**Arabidopsis thaliana At4g29680 Alkaline-phosphatase-like family protein**

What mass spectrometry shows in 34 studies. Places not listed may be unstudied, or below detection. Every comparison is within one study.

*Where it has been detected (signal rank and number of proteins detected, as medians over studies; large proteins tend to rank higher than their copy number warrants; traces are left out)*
  root | no. 1200 of 6600 (5 studies, 560 to 1600)
  seed | no. 1100 of 4600 (2 studies, 730 to 1500)
  leaf trichomes | no. 560 of 940 (1 study)
  whole plant | no. 1500 of 4900 (3 studies, 1300 to 1900)
  leaf epidermis (Arabidopsis thaliana with Fusarium graminearum) | no. 1400 of 3600 (1 study)
  leaf | no. 1400 of 3200 (2 studies, 1000 to 1800)
  dry seed | no. 1400 of 2800 (1 study)
  leaf epidermis | no. 1600 of 3700 (1 study)
  shoot | no. 2100 of 6000 (3 studies, 1800 to 3100)
  rosette | no. 1700 of 3800 (3 studies, 1200 to 2700)
  seedling | no. 2100 of 5000 (11 studies, middle half 1900 to 2500)

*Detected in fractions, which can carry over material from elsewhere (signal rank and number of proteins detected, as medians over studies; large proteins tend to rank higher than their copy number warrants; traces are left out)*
  leaf, apoplastic fluid | no. 340 of 1300 (1 study)
  seed, monosomes | no. 870 of 6300 (1 study)
  seed, polysomes | no. 880 of 6400 (1 study)
  hypocotyl, cytosol | no. 720 of 2900 (1 study)

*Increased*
  simultaneous copper and iron deficiency vs control — rosette leaves of hydroponically grown Arabidopsis thaliana Col-0 plants — 1.9× (n=4)
  amiNAA10 knockdown vs wild type — leaves of Arabidopsis thaliana — 1.9× (n=3)
  pNHP1 line vs wild type — leaves of 28-day-old Arabidopsis thaliana plants — 2.3× (n=3)
  pNHP2 line vs wild type — leaves of 28-day-old Arabidopsis thaliana plants — 2.6× (n=3)
  carbon starvation vs control with carbon — Arabidopsis thaliana Col-0 plants — 1.9× (n=4)
  nitrogen starvation vs control with nitrogen, in atg5 knockout — Arabidopsis thaliana plants — 1.7× (n=4)
  nitrogen starvation vs control with nitrogen, in atg7 knockout — Arabidopsis thaliana plants — 1.8× (n=4)